Homo sapiens STK17A Serine/threonine-protein kinase 17A [Q9UEE5]

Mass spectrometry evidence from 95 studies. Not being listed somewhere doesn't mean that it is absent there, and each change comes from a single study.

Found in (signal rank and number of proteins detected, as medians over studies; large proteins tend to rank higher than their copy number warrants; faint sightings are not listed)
- OV81.2 cells — rank 900 of 7200 (1 study)
- SW1463 cells — rank 2000 of 8600 (1 study)
- choroid plexus organoids — rank 2000 of 6300 (1 study)
- K029A cells — rank 2100 of 6600 (1 study)
- umbilical vein endothelial cells — rank 2100 of 6500 (1 study)
- keratinocytes — rank 2500 of 4900 (1 study)
- EBC-1 cells — rank 3300 of 7100 (1 study)
- A2780 cells — rank 3400 of 7300 (1 study)
- bronchial epithelial cells — rank 3100 of 5500 (1 study)
- cholangiocytes — rank 3700 of 7500 (1 study)
- IMR-90 cells — rank 3700 of 7500 (1 study)
- MDA-MB-231 cells — rank 4200 of 9500 (2 studies, 3500 to 4900)
- glioblastoma cells — rank 4100 of 8700 (2 studies, 3200 to 5000)
- DU145 cells — rank 3500 of 6000 (1 study)
- hTERT RPE-1 cells — rank 3400 of 5500 (2 studies, 2600 to 4200)
- OVCAR-3 cells — rank 4300 of 8700 (2 studies, 1900 to 6700)
- T cells — rank 3300 of 5100 (1 study)
- A549 cells — rank 4300 of 8500 (2 studies, 3900 to 4800)
- bronchial epithelial cells (Homo sapiens with Severe acute respiratory syndrome-related coronavirus) — rank 3500 of 5400 (1 study)
- cancer-associated fibroblasts — rank 3800 of 6400 (1 study)
- A375 cells — rank 4100 of 7100 (2 studies, 4000 to 4200)
- PC-3 cells — rank 4000 of 6900 (3 studies, 4000 to 5600)
- U2OS cells — rank 4400 of 8100 (2 studies)
- LM2 cells — rank 4100 of 7100 (1 study)
- NCI-H1975 cells — rank 4400 of 7900 (1 study)
- MCF10A cells — rank 4500 of 8400 (2 studies)
- MD55A3 cells — rank 4400 of 7700 (1 study)
- NCI-H2030 cells — rank 4400 of 7900 (1 study)
- PANC-1 cells — rank 4600 of 8500 (2 studies, 3700 to 5600)
- Jurkat cells — rank 4700 of 8400 (3 studies, 3700 to 5700)
- urothelial cells (Homo sapiens with BK polyomavirus) — rank 4400 of 7500 (1 study)
- urothelial cells — rank 4500 of 7500 (1 study)
- RCC4 cells — rank 4100 of 6300 (1 study)
- T-REx-293 cells — rank 4900 of 8900 (1 study)
- HCCLM3 cells — rank 4000 of 5800 (1 study)
- OCI-Ly1 cells — rank 4700 of 7900 (1 study)
- Huh7 cells — rank 5200 of 9500 (2 studies, 3800 to 6600)
- U-87 MG cells — rank 4800 of 7900 (2 studies, 4100 to 5400)
- cancer cell lines — rank 4400 of 6600 (1 study)
- BJ-5ta cells — rank 4300 of 6400 (1 study)
- blood outgrowth endothelial cells — rank 5000 of 8300 (1 study)
- HMC3 cells — rank 5000 of 8200 (1 study)
- glioma stem cells — rank 5100 of 8500 (2 studies, 4200 to 6000)
- A-498 cells — rank 4800 of 7400 (1 study)
- HaCaT cells — rank 5300 of 9000 (2 studies, 5300 to 5400)
- HFFF-TERT fibroblasts (Homo sapiens with human cytomegalovirus) — rank 4800 of 7300 (1 study)
- cardiac endothelial cells — rank 5200 of 8400 (1 study)
- aortic endothelial cells — rank 5300 of 8600 (1 study)
- SK-MEL-28 cells — rank 6000 of 11000 (1 study)
- renal proximal tubular epithelial cells (Homo sapiens with BK polyomavirus) — rank 5000 of 7500 (1 study)
- HFFF-TERT fibroblasts — rank 4900 of 7000 (1 study)
- brain endothelial cells — rank 5400 of 8500 (1 study)
- lung endothelial cells — rank 5400 of 8500 (1 study)
- HT-1080 cells — rank 5400 of 8200 (1 study)
- JJN-3 cells — rank 5500 of 8400 (1 study)
- renal proximal tubular epithelial cells — rank 5200 of 7500 (1 study)
- kidney endothelial cells — rank 5500 of 8500 (1 study)
- SK-MEL-2 cells — rank 5400 of 8000 (1 study)
- SK-MEL-147 cells — rank 5500 of 8000 (1 study)
- liver endothelial cells — rank 5700 of 8400 (1 study)
- 1321N1 cells — rank 6600 of 11000 (1 study)
- lymphoma cell lines — rank 6100 of 9100 (1 study)
- DLD-1 cells — rank 6200 of 9300 (2 studies, 6200 to 6300)

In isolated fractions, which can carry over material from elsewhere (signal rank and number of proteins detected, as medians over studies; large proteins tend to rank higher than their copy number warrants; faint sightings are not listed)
- engineered vascular tissue, ECM-enriched extract (guanidine) — rank 1300 of 7800 (1 study)
- engineered vascular tissue, soluble extract — rank 2300 of 8100 (1 study)

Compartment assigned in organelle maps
- cytosol (UniProt gives nucleus) — NCI-H727 cells

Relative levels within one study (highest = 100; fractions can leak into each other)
- kidney cancer cell lines 100, thyroid cancer cells 62, pancreas cancer cell lines 57, biliary tract cancer cell lines 50, down to large intestine cancer cell lines 19
- BT-549 cells 100, HCC70 cells 49, HCC1954 cells 36, HCC1187 cells 35, down to SK-BR-3 cells 16
- HCC1143 cells 100, MDA-MB-157 cells 93, HCC38 cells 84, BT-20 cells 83, down to MCF7 cells 36
- BT-549 cells 100, MDA-MB-231 cells 83, MDA-MB-468 cells 52, MDA-MB-453 cells 39, down to HCC2157 cells 23
- MOLT-17 cells 100, Jurkat cells 68, KARPAS-45 cells 60, PF-382 cells 60, down to NALM-6 cells 12

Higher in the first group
- DZNep vs vehicle, SARS-CoV infected, in human A549-ACE2 cells: quantified only in SARS-CoV DZNep (n=4)
- adrenocortical tumour vs normal adrenal tissue, in adrenal gland tissue from children: 1.7× (n=32)
- covalent PIN1 inhibitor CL41 vs DMSO, in cultured human cells: 1.6× (n=2)
- covalent PIN1 inhibitor CL71 vs DMSO, in cultured human cells: 1.8× (n=2)
- gefitinib-resistant HCC827/GR vs parental HCC827, in human HCC827 lung adenocarcinoma cells: 2.9× (n=3)
- MG132 (from 2 h after infection) vs no MG132, in vaccinia virus infection at 12 h, in human HFFF-TERT fibroblasts: 1.8× (n=3)
- 8 uM Bortezomib (4 h) vs untreated, proliferative cells, in human IMR90 lung fibroblasts: 1.6× (n=4)
- 8 uM Bortezomib (4 h) vs untreated, senescent cells, in human IMR90 lung fibroblasts: 1.5× (n=4)
- erdafitinib-resistant vs parental, in human JMSU1 bladder cancer cells: 6.7× (n=3)
- PS-341 (bortezomib, 24 h) vs untreated, in naive T cells from human blood, rested in culture for 24 h: quantified only in Naive PS-341 (n=3)
- 3 nM carfilzomib (16 h) vs DMSO, in human OPM2 multiple myeloma cells: 2.6× (n=3)
- EL133 vs DMSO, in human U2OS cells: 1.9× (n=4)
- EL133 vs Bardoxolone, in human U2OS cells: 1.6× (n=4)
- TBXT-inhibiting DARPin D4 vs control DARPin E3_5, both with non-targeting sgRNA, in human UM-Chor1 chordoma cells expressing Cas9: 2× (n=3)
- TBXT-inhibiting DARPin D4 vs control DARPin E3_5, both with IGFBP3 knockout, in human UM-Chor1 chordoma cells expressing Cas9: 1.7× (n=3)

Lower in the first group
- 22Rv1 prostate cancer cells vs benign RWPE-1 cells, both in MEM, in human 22Rv1 prostate cancer cells vs human RWPE-1 benign prostate epithelial cells: quantified only in RWPE-1 MEM (n=3)
- gefitinib (48 h) vs untreated, both with control siRNA, in human A431 epidermoid carcinoma cells: 1.5× (n=3)
- gefitinib (48 h) vs untreated, both with BCL6 siRNA, in human A431 epidermoid carcinoma cells: 1.3× (n=3)
- influenza A virus infection (18 h) vs mock, in human A549 cells: 2.6× (n=3)
- EBV infection (2 days) vs uninfected, in primary B cells isolated from human peripheral blood and cultured: 1.3× (n=3)
- EBV infection (4 days) vs uninfected, in primary B cells isolated from human peripheral blood and cultured: 1.7× (n=3)
- EBV infection (7 days) vs uninfected, in primary B cells isolated from human peripheral blood and cultured: 1.8× (n=3)
- SARS-CoV-2 infection vs mock, both vehicle-treated, in primary normal human bronchial epithelial cells (NHBE) grown in culture: 1.9× (n=6)
- ancestral SARS-CoV-2 (3 days) vs UV-inactivated ancestral virus, in human Calu-3 lung adenocarcinoma cells: 1.4× (n=3)
- ancestral SARS-CoV-2 (3 days) vs not infected, in human Calu-3 lung adenocarcinoma cells: 1.4× (n=3)
- DMAG-17 (3 days) vs untreated, in proliferative early-passage human IMR90 lung fibroblasts: 1.5× (n=3)
- iPSC 201B7 vs parental dermal fibroblasts, in human induced pluripotent stem cells 201B7 vs human dermal fibroblasts HDF1388 in culture: quantified only in Fibroblasts (n=3)
- chronic BRAF-inhibitor resistant vs parental, both DMSO-treated, in human K029A melanoma cells: 2.9× (n=3)
- palbociclib (7 days) vs DMSO, serum-free medium for the last 24 h, in human MDA-MB-231 breast cancer cells: 1.3× (n=3)
- E14 (1 µM, 18 h) vs DMSO, in human MM.1S multiple myeloma cells: 5.5× (n=4)
- IFN-γ (48 h) vs no IFN-γ, both with negative control siRNA, in human NCI-H1944 lung adenocarcinoma cells: 1.4× (n=3)
- IFN-γ (48 h) vs no IFN-γ, both with PTP4A1 siRNA, in human NCI-H1944 lung adenocarcinoma cells: 1.5× (n=3)
- DOT1L inhibitor plus EZH2 inhibitor vs DMSO, in human OCI-Ly18 diffuse large B cell lymphoma cells: 1.8× (n=4)
- DOT1L inhibitor vs DMSO, in human OCI-Ly8 diffuse large B cell lymphoma cells: 1.5× (n=4)
- DOT1L inhibitor plus EZH2 inhibitor vs DMSO, in human OCI-Ly8 diffuse large B cell lymphoma cells: 2.3× (n=4)
- PRLX-93936 (500 nM, 10 h) vs DMSO, in human PANC-1 pancreatic cancer cells: 2.1× (n=3)
- RMC-7977 (24 h) vs DMSO, in human PANC-1 pancreatic cancer cells: 1.7× (n=3)
- RMC-7977 (168 h) vs DMSO, in human PANC-1 pancreatic cancer cells: 1.7× (n=3)
- 5 uM brequinar (24 h) vs DMSO, in human PaTu-8902 pancreatic cancer cells: 1.8× (n=3)
- compound T (48 h) vs DMSO, in human PC3 cells: 2× (n=3)
- day 3 vs day 0 of neuronal induction, 2D culture, in human ReNcell neural stem cells differentiated into neurons: 4× (n=2)
- day 8 vs day 0 of neuronal induction, 2D culture, in human ReNcell neural stem cells differentiated into neurons: 3.3× (n=2)
- day 3 vs day 0 of neuronal induction, 3D culture, in human ReNcell neural stem cells differentiated into neurons: 3.1× (n=2)
- day 8 vs day 0 of neuronal induction, 3D culture, in human ReNcell neural stem cells differentiated into neurons: 1.8× (n=2)
- day 18 vs day 0 of neuronal induction, 3D culture, in human ReNcell neural stem cells differentiated into neurons: 2× (n=2)
- 10 µM TBBPA vs DMSO (8 days), in in vitro differentiated human SGBS adipocytes: 1.8× (n=4)
- 10 µM TBBPS vs DMSO (8 days), in in vitro differentiated human SGBS adipocytes: 1.6× (n=4)
- MZ1-resistant vs parental, in human SUM159 breast cancer cells: 1.6× (n=4)
- MVA infection (4 h) vs mock-infected (4 h), in PMA-differentiated human THP-1 macrophages: 1.7× (n=2)
- MVA infection (12 h) vs mock-infected (12 h), in PMA-differentiated human THP-1 macrophages: 2.7× (n=2)
- MVA infection with cytosine arabinoside (12 h) vs mock-infected (12 h), in PMA-differentiated human THP-1 macrophages: 3.4× (n=2)

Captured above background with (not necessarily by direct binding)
- BirA*-KRasG12V pull-down vs BirA* alone, cells on plastic dishes, in streptavidin pull-downs from a human pancreatic cell line (KP4, Suit-2 or h6c7) expressing BirA* constructs: quantified only in KRas plastic (n=3)

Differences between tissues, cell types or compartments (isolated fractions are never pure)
- nucleus vs cytosol, resting cells, in Homo sapiens CD4+ T cells: 6.5× lower (n=3)
- membrane/organelle fraction vs cytosol, resting cells, in Homo sapiens CD4+ T cells: 3.7× lower (n=3)
- extracellular vesicle fraction vs soluble factor fraction, in serum-free conditioned medium of human MRC5 lung fibroblasts: 3× higher (n=5)

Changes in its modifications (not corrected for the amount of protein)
- S13 phosphorylation (Q9UEE5): MRTX1257 (24 h) vs DMSO, in human NCI-H358 lung cancer cells: 2.6× lower (n=4)
- S13 phosphorylation (Q9UEE5): MRTX1257 (24 h) vs DMSO, in human MIA PaCa-2 pancreatic cancer cells: 2.8× lower (n=4)
- S13 phosphorylation (Q9UEE5): cisplatin for 24 h vs untreated, V5 control cells, in human OVCAR5 ovarian cancer cells: 2.2× lower (n=4)
- S13 phosphorylation (Q9UEE5): cisplatin for 24 h vs untreated, V5-CT45 cells, in human OVCAR5 ovarian cancer cells: 2.6× lower (n=4)
- S20 phosphorylation (Q9UEE5): MRTX1257 (24 h) vs DMSO, in human NCI-H358 lung cancer cells: 1.5× lower (n=4)
- S20 phosphorylation (Q9UEE5): MRTX1257 (24 h) vs DMSO, in human MIA PaCa-2 pancreatic cancer cells: 1.7× lower (n=4)
- S20 phosphorylation (Q9UEE5): copanlisib (24 h) vs vehicle control (24 h), in human pancreatic ductal adenocarcinoma cells: 1.8× higher (n=3)
- S20 phosphorylation (Q9UEE5): copanlisib plus subasumstat (24 h) vs vehicle control (24 h), in human pancreatic ductal adenocarcinoma cells: 2.1× higher (n=3)
- S20 phosphorylation (Q9UEE5): MRTX1257 (24 h) vs DMSO, in human SW837 colorectal cancer cells: 1.5× lower (n=4)
- S28 phosphorylation (Q9UEE5): hypoxia and glucose deprivation vs normoxia and glucose-replete, in human 5637 bladder cancer cells: 3.3× lower (n=3)
- S28 phosphorylation (Q9UEE5): MRTX1257 (24 h) vs DMSO, in human NCI-H358 lung cancer cells: 1.5× lower (n=4)
- S28 phosphorylation (Q9UEE5): tamoxifen-resistant (TAMR) vs parental, both serum-starved and unstimulated, in human MCF7 breast cancer cells: 4× lower (n=3)
- S28 phosphorylation (Q9UEE5): MRTX1257 (24 h) vs DMSO, in human MIA PaCa-2 pancreatic cancer cells: 1.6× lower (n=4)
- S28 phosphorylation (Q9UEE5): USP7 inhibitor (2 h) vs untreated, in human retinal pigment epithelial cells: 1.4× lower (n=3)
- S28 phosphorylation (Q9UEE5): DYRK1A(WT)-SFB overexpression vs parental, in human RPE-1 retinal pigment epithelial cells: 1.4× lower (n=4)
- S28 phosphorylation (Q9UEE5): kinase-dead DYRK1A(K188R)-SFB vs wild-type DYRK1A-SFB overexpression, in human RPE-1 retinal pigment epithelial cells: 1.3× higher (n=4)
- S28 phosphorylation (Q9UEE5): LB-100 (4 µM, 12 h) vs untreated, in human SW-480 colorectal adenocarcinoma cells: 1.9× higher (n=4)
- S28 phosphorylation (Q9UEE5): hypoxia and glucose deprivation vs normoxia and glucose-replete, in human T24 bladder cancer cells: 4.1× lower (n=3)
- S28 phosphorylation (Q9UEE5): 10 µM L41 (72 h) vs untreated, in human U251 glioblastoma cells: 1.7× lower (n=4)
- S9 phosphorylation (Q9UEE5): CT45 siRNA vs control siRNA, untreated, in human 59M ovarian cancer cells: 1.7× lower (n=4)
- S9 phosphorylation (Q9UEE5): MRTX1257 (24 h) vs DMSO, in human MIA PaCa-2 pancreatic cancer cells: 1.9× lower (n=4)